Proteins detected in FACS-sorted tuft cells from the mouse colon [1-413 of 826]

Tuft cells are rare chemosensory cells of the intestinal epithelium that belong to the secretory lineage and signal to the immune system. Here they were purified from young adult C57BL/6 mouse colon by flow sorting as a distinct Epcam-positive, Cd24-high population, using a protocol without protease treatment. Very small numbers of cells were analysed by label-free mass spectrometry, so coverage is limited.

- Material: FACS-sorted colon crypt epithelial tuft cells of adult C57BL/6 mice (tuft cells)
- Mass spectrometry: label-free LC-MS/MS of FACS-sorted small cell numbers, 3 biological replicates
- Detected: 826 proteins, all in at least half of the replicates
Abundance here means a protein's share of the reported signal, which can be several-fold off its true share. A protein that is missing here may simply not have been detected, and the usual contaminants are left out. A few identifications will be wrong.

Gene	Amount (%)	Found in
Krt8	8.4	3/3
H2ac12/H2ac25/H2ac15/…	6.8	3/3
Krt18	4.8	3/3
H2bc7/Hist1h2bp/H2bc26/…	4.8	3/3
Actg1/Actb	4.7	3/3
H4c1	3.7	3/3
Krt19	2.6	3/3
H3c2/H3-5/H3-3a/…	1.9	3/3
Atp5f1b	1.6	3/3
H1-3	1.2	3/3
Tuba1a/Tuba3a	1.2	3/3
H2ac20/Hist2h2aa1	1.2	3/3
Eppk1	1.1	3/3
Hspa8	1.1	3/3
Tubb4b/Tubb4a	1.1	3/3
Atp5f1a	1	3/3
Ppia	0.84	3/3
Hspd1	0.84	3/3
Aldh2	0.77	3/3
Hsp90ab1	0.72	3/3
Eef1a1	0.72	3/3
Tkt	0.67	3/3
Ywhaz	0.56	3/3
Myh9	0.51	3/3
Pdia3	0.48	3/3
Krt7	0.48	3/3
Lgals4	0.47	3/3
Vil1	0.47	3/3
Anxa4	0.45	3/3
Adh1	0.43	3/3
Hnrnpa2b1	0.42	3/3
Aldh1b1	0.42	3/3
GRP78_MOUSE	0.42	3/3
H1-5	0.42	3/3
Mdh2	0.42	3/3
Uba52/Rps27a/Ubb/…	0.41	3/3
Pkm	0.41	3/3
Dclk1	0.38	3/3
Atp1a1	0.37	3/3
Ptma	0.37	3/3
Eno1	0.35	3/3
Gapdh	0.34	3/3
H1-4	0.34	3/3
Dpysl2	0.33	3/3
Dsp	0.33	3/3
Eef2	0.33	3/3
Hnrnpa3	0.32	3/3
Lmna	0.32	3/3
H1-2	0.32	3/3
Avil	0.31	3/3
Hsp90b1	0.3	3/3
Aldoa	0.3	3/3
Ckmt1	0.3	3/3
P4hb	0.29	3/3
Prdx1	0.28	3/3
Kctd12	0.28	3/3
Myh14	0.28	3/3
CALM_MOUSE	0.27	3/3
H1-1	0.27	3/3
Atp2a3	0.27	3/3
Slc25a5	0.27	3/3
Agr2	0.26	3/3
Hspe1	0.26	3/3
Lmnb1	0.25	3/3
Actc1/Acta2/Acta1/…	0.25	3/3
Plec	0.25	3/3
Uqcrfs1	0.25	3/3
Ncl	0.25	3/3
Hnrnpu	0.24	3/3
Cfl1	0.24	3/3
Anxa2	0.23	3/3
Tpi1	0.23	3/3
Hnrnpk	0.23	3/3
Ldha	0.23	3/3
Aco2	0.22	3/3
Taldo1	0.22	3/3
Vcp	0.22	3/3
Mvp	0.21	3/3
Prep	0.2	3/3
Tpm3	0.19	3/3
Hsp90aa1	0.19	3/3
Prdx2	0.19	3/3
Hnrnpa1	0.18	3/3
Mdh1	0.18	3/3
GRP75_MOUSE	0.17	3/3
Tubb5	0.17	3/3
Serpinb1a	0.17	3/3
Rpsa	0.17	3/3
Sod1	0.17	3/3
Cltc	0.17	3/3
Pfn1	0.17	3/3
Sptan1	0.16	3/3
Eif4a1	0.16	3/3
Rps3	0.15	3/3
H1-0	0.15	3/3
Calr	0.15	3/3
Lima1	0.15	3/3
Cdh17	0.14	3/3
Hmgcs2	0.14	3/3
Ywhae	0.14	3/3
Uba1	0.14	3/3
Dbi	0.14	3/3
Actn4	0.14	3/3
Pgk1	0.14	3/3
Hnrnpm	0.14	3/3
Anxa1	0.14	3/3
Idh1	0.14	3/3
Cmpk1	0.14	3/3
Npm1	0.14	3/3
Hnrnpf	0.14	3/3
Cct3	0.14	3/3
PHB_MOUSE	0.14	3/3
Hbb-b1	0.13	3/3
Uqcrc1	0.13	3/3
Rps8	0.13	3/3
Sfpq	0.12	3/3
Etfa	0.12	3/3
H2az1/H2az2	0.12	3/3
Myl6	0.12	3/3
Rpl6	0.12	3/3
Jup	0.12	3/3
Acsf2	0.12	3/3
Rps3a	0.12	3/3
FYB_MOUSE	0.11	3/3
Vdac1	0.11	3/3
Cox4i1	0.11	3/3
Chdh	0.11	3/3
Rpl13	0.11	3/3
Etfb	0.11	3/3
Cct2	0.1	3/3
Uqcrc2	0.1	3/3
Glud1	0.1	3/3
Ywhab	0.1	3/3
Rpn1	0.1	3/3
Ganab	0.1	3/3
Acaa2	0.1	3/3
Flnb	0.1	3/3
Tmpo	0.1	3/3
Suclg1	0.1	3/3
Rps7	0.1	3/3
Sptbn1	0.1	3/3
Ptbp1	0.1	3/3
Ddx5	0.1	3/3
Ptpn6	0.1	3/3
Tufm	0.098	3/3
Hmgb1	0.096	3/3
Ran	0.096	3/3
Rpl7	0.095	3/3
Arhgdia	0.095	3/3
Wdr1	0.093	3/3
S100a6	0.093	2/3
Rpl7a	0.093	3/3
Pcbp1	0.093	3/3
Hadh	0.093	3/3
Cap1	0.092	3/3
Anxa11	0.092	3/3
Atic	0.091	3/3
Rpl12	0.091	3/3
Txn	0.091	3/3
Hnrnpab	0.09	3/3
Hnrnpc	0.09	3/3
Rpl8	0.09	3/3
Epcam	0.09	3/3
Atp5po	0.089	3/3
Nans	0.089	3/3
Phb2	0.088	3/3
Macroh2a1	0.086	3/3
Tagln2	0.085	3/3
Rps20	0.085	3/3
Gstp1	0.085	3/3
Ctnna1	0.084	3/3
Mtco2	0.084	3/3
Hadha	0.083	3/3
Rpl18	0.082	3/3
Rps14	0.082	3/3
Rplp0	0.082	3/3
Ctnnb1	0.082	3/3
Ybx1	0.082	3/3
Iqgap1	0.081	3/3
Alyref/Alyref2	0.081	3/3
Gdi2	0.08	3/3
Akr1a1	0.08	3/3
Nono	0.08	3/3
Acly	0.079	3/3
Ezr	0.079	3/3
Eef1d	0.078	3/3
Rps4x	0.078	3/3
Ca1	0.078	3/3
Cox5a	0.078	3/3
Cbr1	0.078	3/3
Rrbp1	0.077	3/3
Mapk3	0.077	3/3
Pdia4	0.077	3/3
Sdha	0.077	3/3
Pabpc1	0.077	3/3
Sfn	0.077	3/3
Acadm	0.077	3/3
Hadhb	0.076	3/3
Rpl4	0.076	3/3
Idh2	0.076	3/3
Gstm1	0.076	3/3
Rack1	0.075	3/3
Cox5b	0.075	3/3
Rps19	0.074	3/3
Prdx6	0.074	3/3
Eef1g	0.073	3/3
Acat1	0.072	3/3
Dync1h1	0.071	3/3
Atp5f1c	0.071	3/3
Ahcy	0.071	3/3
Ca2	0.071	3/3
Myo1a	0.071	3/3
Lap3	0.07	3/3
Rps6	0.07	3/3
Atp5f1d	0.069	3/3
Ppp1r1b	0.068	3/3
Ddx39b	0.068	3/3
Rps15	0.068	3/3
Actn1	0.067	3/3
Pgd	0.067	3/3
Trim28	0.067	3/3
Rpl14	0.067	3/3
Myh11	0.066	3/3
Rps13	0.066	3/3
Set	0.066	3/3
Rps16	0.066	3/3
Ethe1	0.066	3/3
Vdac2	0.066	3/3
Fh	0.065	3/3
Hnrnpa0	0.065	3/3
Lmnb2	0.065	3/3
Ywhaq	0.064	3/3
Sri	0.064	3/3
Hnrnpl	0.063	3/3
Oat	0.063	3/3
Acads	0.062	3/3
Cct8	0.061	3/3
Ppib	0.061	3/3
Eci1	0.06	3/3
Rpl3	0.06	3/3
Atp5pd	0.06	3/3
Rpl11	0.059	3/3
Lasp1	0.059	3/3
Gmds	0.059	3/3
Lgals3	0.059	3/3
Atp1b1	0.059	3/3
Dld	0.058	3/3
Cs	0.058	3/3
Srsf3	0.058	3/3
Rps11	0.058	3/3
Pdia6	0.058	3/3
Rpl29	0.058	3/3
Tspan8	0.058	3/3
Ywhah	0.058	3/3
Cct5	0.057	3/3
Rab11b/Rab11a	0.057	3/3
Fbl	0.057	3/3
Akr1b1	0.057	3/3
Rbmxl1/Rbmx	0.057	3/3
Cct4	0.057	3/3
Rpl23a	0.056	3/3
Psma1	0.056	3/3
Cox6a1	0.055	2/3
Rab1a	0.055	3/3
Suclg2	0.055	3/3
Arf3/Arf1/Arf2	0.055	3/3
Rpl17	0.055	3/3
Clic1	0.054	3/3
Hnrnph1	0.054	3/3
Rpl15	0.054	3/3
Plcg2	0.054	3/3
Pebp1	0.054	3/3
Rpl27	0.053	3/3
Ddah1	0.053	3/3
Rps2	0.053	3/3
Got2	0.052	3/3
Mthfd1	0.052	3/3
Rps9	0.052	3/3
Tagln	0.052	3/3
Slc12a2	0.051	3/3
Cox6c	0.051	3/3
Nucb1	0.051	3/3
Rplp2	0.05	3/3
Cyb5a	0.05	3/3
Immt	0.05	3/3
Aifm1	0.049	3/3
Ctnnd1	0.049	3/3
Atp5me	0.049	3/3
Psma6	0.048	3/3
Dhx9	0.048	3/3
Uqcrb	0.048	3/3
Khsrp	0.047	3/3
Atp5pf	0.047	3/3
Tardbp	0.047	3/3
Tmsb10	0.047	3/3
Ak2	0.047	3/3
Copa	0.046	3/3
Esd	0.045	3/3
Snrpd1	0.045	3/3
Ndufs1	0.045	3/3
Idh3a	0.044	3/3
Tcp1	0.044	3/3
Dsg2	0.043	3/3
Psma7	0.043	3/3
Rpn2	0.042	3/3
Hk1	0.042	3/3
Psma2	0.042	3/3
Nsfl1c	0.042	3/3
Srsf7	0.042	3/3
Rpl31	0.041	3/3
Tra2b	0.041	3/3
Canx	0.041	3/3
Psma5	0.041	3/3
Rpl9	0.041	3/3
Tst	0.041	3/3
Oxct1	0.041	3/3
Erh	0.04	3/3
Hck	0.04	3/3
Dstn	0.04	3/3
Gpi	0.04	3/3
Arpc4	0.04	3/3
Pgam1	0.04	3/3
Cct6a	0.039	3/3
Misp	0.039	3/3
Pdlim1	0.039	3/3
Selenbp1/Selenbp2	0.039	3/3
Rps10	0.039	3/3
Gsn	0.039	3/3
Ppp2r1a	0.039	3/3
Ckap4	0.038	3/3
Hint1	0.038	3/3
Eif5a/Eif5a2	0.038	3/3
Hsd17b10	0.038	3/3
Kpnb1	0.038	3/3
Prdx3	0.038	3/3
Fkbp4	0.038	3/3
Vars1	0.037	3/3
Pygb	0.037	3/3
Hmgb2	0.037	3/3
Ptms	0.037	3/3
Sdhb	0.037	3/3
Naca	0.037	3/3
Myo1b	0.037	3/3
Sqor	0.037	3/3
Cbr3	0.037	3/3
Hspa4	0.036	3/3
Rpl26	0.036	3/3
Fbp2	0.035	3/3
Cdh1	0.035	3/3
Pdcd6ip	0.035	3/3
MPCP_MOUSE	0.035	3/3
Gnai2	0.035	3/3
Mpst	0.034	3/3
Syncrip	0.034	3/3
Rps18	0.034	3/3
Ube2n	0.034	3/3
Psma3	0.034	3/3
Rpl34	0.034	3/3
Rpl5	0.034	3/3
Rpl22	0.034	3/3
Ociad2	0.033	3/3
Gnb2/Gnb4	0.033	3/3
Sarnp	0.033	3/3
Rps28	0.033	3/3
Srsf1	0.033	3/3
Ogdh	0.033	3/3
Rps15a	0.033	3/3
Vdac3	0.032	3/3
Psmb6	0.032	3/3
Twf1	0.032	3/3
Clca1	0.032	3/3
Ddx3x/D1Pas1	0.031	3/3
Hspa1a/Hspa1b	0.031	3/3
Cbx3	0.031	3/3
Sf3b3	0.031	3/3
Psmd2	0.031	3/3
Gsr	0.031	3/3
Acadvl	0.031	3/3
Gsto1	0.031	3/3
Letm1	0.031	3/3
Rab7a	0.03	3/3
Elavl1	0.03	3/3
Dars1	0.03	3/3
Pdxdc1	0.03	3/3
Uqcr10	0.029	3/3
Akr1c13	0.029	3/3
Arcn1	0.029	3/3
Prkcsh	0.029	3/3
Cldn3	0.029	3/3
Tppp3	0.029	3/3
Ptpn18	0.029	3/3
Adh5	0.029	3/3
Rbbp4	0.029	3/3
Golm1	0.029	2/3
Ugdh	0.029	3/3
Atp2a2	0.029	3/3
Pgls	0.029	3/3
Sh2d6	0.029	3/3
Ppa1	0.028	2/3
Rps21	0.028	3/3
Rps5	0.028	3/3
Prdx5	0.028	3/3
Aldh3a2	0.028	3/3
Pygl	0.028	3/3
Nme1	0.028	2/3
Sf3a1	0.028	3/3
Rpl10a	0.028	3/3
Pcbp2	0.028	3/3
Park7	0.028	3/3
Fasn	0.027	3/3
Cmas	0.027	3/3
Ivd	0.027	3/3
Ddx17	0.027	3/3

The classic tuft cell markers Dclk1 and advillin (Avil) rank among the most abundant proteins. Tubulins, villin and Dpysl2 are also prominent, fitting the tall microtubule- and actin-rich apical tuft that gives these cells their name.